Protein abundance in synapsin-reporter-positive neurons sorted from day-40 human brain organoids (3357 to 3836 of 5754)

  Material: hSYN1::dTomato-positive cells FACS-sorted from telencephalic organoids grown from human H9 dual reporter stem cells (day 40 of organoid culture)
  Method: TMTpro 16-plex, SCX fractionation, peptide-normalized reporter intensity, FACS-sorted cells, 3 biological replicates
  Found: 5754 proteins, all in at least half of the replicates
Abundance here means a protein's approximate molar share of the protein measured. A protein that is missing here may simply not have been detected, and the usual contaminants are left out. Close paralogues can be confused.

rank,gene name,abundance (ppm)
3357,IQGAP1,52
3358,SPG21,52
3359,SRCAP,52
3360,SAP30L,52
3361,NBAS,52
3362,RBMX2,52
3363,KHDC4,52
3364,RTL8A,52
3365,BAG4,52
3366,CCNK,52
3367,POGK,51
3368,COG7,51
3369,DDX56,51
3370,DNTTIP2,51
3371,TDRD3,51
3372,SCD,51
3373,RAP2A,51
3374,BUD23,51
3375,FNTA,51
3376,ZNF608,51
3377,DNAJB2,51
3378,NACC1,51
3379,RBM45,51
3380,WDR37,51
3381,RB1,51
3382,RALGAPA1,51
3383,MDC1,51
3384,PDIA5,51
3385,TIMMDC1,51
3386,MACO1,51
3387,DIS3L2,51
3388,TOE1,51
3389,ELMO2,51
3390,FAM133B,51
3391,MED6,51
3392,MGMT,51
3393,ZNF629,51
3394,EFL1,51
3395,SEPHS2,51
3396,HAX1,51
3397,CPTP,51
3398,RNPC3,51
3399,RYBP,51
3400,FLII,51
3401,VPS8,51
3402,KCTD1,51
3403,MPHOSPH8,51
3404,MRPL10,51
3405,XPC,51
3406,SELENOF,50
3407,VIPAS39,50
3408,FKBP5,50
3409,EP400,50
3410,COQ9,50
3411,ING1,50
3412,ATP2C1,50
3413,DCP2,50
3414,ARFIP2,50
3415,DPY19L1,50
3416,KDM4A,50
3417,PRPH,50
3418,NT5C3A,50
3419,OGFOD1,50
3420,GPD1,50
3421,DPY19L3,50
3422,RUFY1,50
3423,DDX27,50
3424,NOP53,50
3425,MLST8,50
3426,AMDHD2,50
3427,INTS12,50
3428,CBX2,50
3429,RPAIN,50
3430,CLPTM1,50
3431,ALG2,50
3432,MPRIP,50
3433,SCAPER,50
3434,ZNF451,50
3435,PEX5,50
3436,DUS3L,50
3437,GSTK1,50
3438,ZC3H7B,50
3439,GPX7,50
3440,DNM3,50
3441,HEATR3,50
3442,GLT8D1,50
3443,RABGEF1,50
3444,ANGEL2,50
3445,NMD3,49
3446,RP9,49
3447,ERCC1,49
3448,ANKRD17,49
3449,UBE2F,49
3450,PRKAA1,49
3451,USF1,49
3452,PRPF40B,49
3453,CXorf38,49
3454,OCRL,49
3455,L1CAM,49
3456,AS3MT,49
3457,UTP15,49
3458,CRBN,49
3459,VMP1,49
3460,PDCD11,49
3461,ARFIP1,49
3462,PYGL,49
3463,BOD1L1,49
3464,C2orf49,49
3465,RASSF2,49
3466,TARS2,49
3467,VASP,49
3468,RPRD2,49
3469,ILK,49
3470,AFAP1,49
3471,CACNA2D1,49
3472,GOLGB1,49
3473,BSG,49
3474,EI24,49
3475,SRPRA,49
3476,MRPL2,49
3477,CHD2,48
3478,LMBRD2,48
3479,ARIH2,48
3480,TOM1L2,48
3481,FAM241B,48
3482,ACACA,48
3483,TRIM26,48
3484,PDK3,48
3485,ECPAS,48
3486,COG6,48
3487,FOXJ2,48
3488,AFF4,48
3489,TRRAP,48
3490,FAM204A,48
3491,CFAP298,48
3492,DOHH,48
3493,SMC4,48
3494,EFNB1,48
3495,CASP6,48
3496,IDE,48
3497,AHCYL2,48
3498,RETREG3,48
3499,VTI1B,48
3500,YARS2,48
3501,EIF2B5,48
3502,HIBADH,48
3503,TDP1,48
3504,DOLPP1,48
3505,BSDC1,48
3506,PTK2,48
3507,CTDP1,48
3508,DGKE,48
3509,UBXN2B,48
3510,ELP1,48
3511,YIPF4,48
3512,CNTFR,48
3513,UTP4,48
3514,USP24,48
3515,ZNF574,47
3516,GUSB,47
3517,WNK1,47
3518,GLMN,47
3519,SLC27A1,47
3520,SPIN2B,47
3521,YIPF6,47
3522,CDH2,47
3523,VCPIP1,47
3524,CEBPZ,47
3525,BORCS6,47
3526,RABL2B,47
3527,NAA20,47
3528,LRRC41,47
3529,AP1S2,47
3530,IQSEC1,47
3531,GON7,47
3532,CENPVL3,47
3533,SIN3B,47
3534,KDM1B,47
3535,SIRT1,47
3536,MSL1,47
3537,FBXO3,47
3538,ARSA,47
3539,SFXN5,47
3540,HDAC3,47
3541,RAB28,47
3542,RFX3,47
3543,PUS7,47
3544,KCNAB2,47
3545,RAVER1,47
3546,TRMT1,47
3547,PCBP4,47
3548,CBLL1,47
3549,CYFIP1,47
3550,RRP9,47
3551,RAB4B,47
3552,OSBPL9,47
3553,ISCA2,47
3554,RNASEH2B,46
3555,GSTM1,46
3556,CCDC9,46
3557,MAF1,46
3558,CLIP1,46
3559,ANKRD28,46
3560,PHF10,46
3561,SIRT6,46
3562,HIRA,46
3563,DDX19A,46
3564,SCG2,46
3565,POU3F3,46
3566,DBT,46
3567,NSRP1,46
3568,DERA,46
3569,CCDC127,46
3570,LIMS1,46
3571,ALAD,46
3572,SORBS1,46
3573,RUSF1,46
3574,TRUB1,46
3575,MPP2,46
3576,DDX54,46
3577,BNIP1,46
3578,NAV1,46
3579,LAMP2,46
3580,BRSK1,46
3581,EMSY,46
3582,WBP4,46
3583,RPP30,46
3584,IGSF3,46
3585,RFC1,46
3586,NAPRT,46
3587,EPN2,46
3588,ACSF2,46
3589,TLK2,46
3590,SLC16A2,46
3591,EXD2,45
3592,MTHFR,45
3593,MMAA,45
3594,SWAP70,45
3595,EBF3,45
3596,ATF7IP,45
3597,UCK1,45
3598,INTS13,45
3599,ACSL1,45
3600,SUV39H2,45
3601,DHX57,45
3602,APOOL,45
3603,BTAF1,45
3604,WDR36,45
3605,MRPL20,45
3606,RMDN3,45
3607,PWP2,45
3608,COMMD9,45
3609,PHC1,45
3610,ZFX,45
3611,RPP38,45
3612,TIGAR,45
3613,ACTR6,45
3614,FIBP,45
3615,LYSMD1,45
3616,CHN1,45
3617,GSPT2,45
3618,RMC1,45
3619,PNPT1,45
3620,AUP1,45
3621,DPF1,45
3622,GBE1,45
3623,TIMM29,44
3624,PUS1,44
3625,BLOC1S5,44
3626,TPX2,44
3627,PIK3R2,44
3628,FUT8,44
3629,OPA3,44
3630,RAI14,44
3631,ARL6IP4,44
3632,TSEN34,44
3633,UBE4B,44
3634,HTRA2,44
3635,NCOA2,44
3636,GLIPR2,44
3637,PATL1,44
3638,MSRA,44
3639,L2HGDH,44
3640,PNO1,44
3641,FAM20B,44
3642,PALS2,44
3643,GNL2,44
3644,RPS6KB1,44
3645,ABCB7,44
3646,DCUN1D4,44
3647,PACS2,44
3648,SELENON,44
3649,ZFYVE19,44
3650,PRDM10,44
3651,CAMSAP3,44
3652,PCYOX1L,44
3653,MAPKAPK2,44
3654,CUL4A,44
3655,RELCH,44
3656,OSGEPL1,44
3657,AAR2,44
3658,ANK2,44
3659,MOB2,44
3660,CAMSAP1,44
3661,RRP1,44
3662,GSDME,44
3663,GAN,44
3664,ATE1,44
3665,MANEAL,44
3666,PPIP5K2,44
3667,DNAJA3,44
3668,MAP4K5,44
3669,UTP14A,44
3670,REEP2,43
3671,DAXX,43
3672,TRAF6,43
3673,BMS1,43
3674,GINS4,43
3675,SMYD5,43
3676,ZDHHC17,43
3677,CUX1,43
3678,NPTN,43
3679,KATNAL1,43
3680,CCDC51,43
3681,LGALS3BP,43
3682,STRN,43
3683,ZNF219,43
3684,R3HCC1,43
3685,PTPN12,43
3686,CLVS1,43
3687,LCOR,43
3688,FAM98A,43
3689,RAI1,43
3690,TOMM40L,43
3691,HMG20B,43
3692,DHX29,43
3693,STX4,43
3694,ADA,43
3695,METTL1,43
3696,UNC119,43
3697,INTS9,43
3698,EHBP1,43
3699,ABHD14B,43
3700,TRAF2,43
3701,PCLAF,43
3702,MED15,42
3703,CLCN7,42
3704,PSMD5,42
3705,SEC24D,42
3706,PI4K2A,42
3707,PPDPF,42
3708,TAOK2,42
3709,TRAPPC12,42
3710,INTS14,42
3711,RPUSD2,42
3712,DNAL1,42
3713,CRYL1,42
3714,MRPL30,42
3715,RALGAPB,42
3716,GPATCH11,42
3717,RPF2,42
3718,TADA1,42
3719,RABEPK,42
3720,VIRMA,42
3721,RFX1,42
3722,BRD9,42
3723,TLN2,42
3724,CNOT11,42
3725,NCAPG,41
3726,RIOX1,41
3727,MAPK14,41
3728,KDM5B,41
3729,RNF121,41
3730,MRPL21,41
3731,UBE2S,41
3732,AAMP,41
3733,AGO1,41
3734,TAF12,41
3735,CCDC22,41
3736,HECTD4,41
3737,DDX49,41
3738,COQ3,41
3739,DPCD,41
3740,PPM1F,41
3741,MED1,41
3742,NUDT4,41
3743,COG5,41
3744,INPP5K,41
3745,NOC3L,41
3746,THUMPD3,41
3747,NOL6,41
3748,PIR,41
3749,MBOAT2,41
3750,DTX3,41
3751,CHKB,41
3752,SHPK,41
3753,NUBP2,41
3754,FAR1,41
3755,GTF3C2,41
3756,ARID4B,41
3757,ABT1,41
3758,MOCS3,41
3759,PPAN,41
3760,FNTB,41
3761,EZH2,41
3762,EIF4ENIF1,41
3763,ARMC8,41
3764,WASHC4,41
3765,NARF,41
3766,ZFYVE1,41
3767,KNOP1,41
3768,POU2F1,41
3769,UHRF2,41
3770,WDR12,41
3771,FKBP15,41
3772,DCP1A,41
3773,CERS6,41
3774,DYRK1A,40
3775,TJP1,40
3776,POLD3,40
3777,MED23,40
3778,PRIM2,40
3779,MAVS,40
3780,NACA,40
3781,WDR13,40
3782,COQ6,40
3783,ING5,40
3784,TBCEL,40
3785,PIP4P2,40
3786,RBM4B,40
3787,MLLT1,40
3788,TSPAN14,40
3789,TIMM8B,40
3790,TRIP10,40
3791,RAF1,40
3792,INTS4,40
3793,ORC2,40
3794,THNSL1,40
3795,ARPC1B,40
3796,NDC1,40
3797,GFOD2,40
3798,MLX,40
3799,PRMT2,40
3800,PTGR3,40
3801,TBL3,40
3802,GTF3A,40
3803,ESYT1,40
3804,CHST10,40
3805,HSD17B11,40
3806,UBE2T,40
3807,CRYAA,40
3808,WNK2,40
3809,TOP2A,40
3810,MECR,40
3811,HMCES,40
3812,CNOT4,39
3813,TLN1,39
3814,MYD88,39
3815,PLA2G15,39
3816,RNF114,39
3817,VPS50,39
3818,ORC3,39
3819,SRPK1,39
3820,HOMER1,39
3821,STX5,39
3822,RCL1,39
3823,ASPSCR1,39
3824,CSTF2T,39
3825,SLC1A4,39
3826,TBRG4,39
3827,REXO4,39
3828,COPRS,39
3829,JUP,39
3830,UBE2Q1,39
3831,WARS2,39
3832,CLCN6,39
3833,UBR5,39
3834,SMG8,39
3835,AATF,39
3836,CDC23,39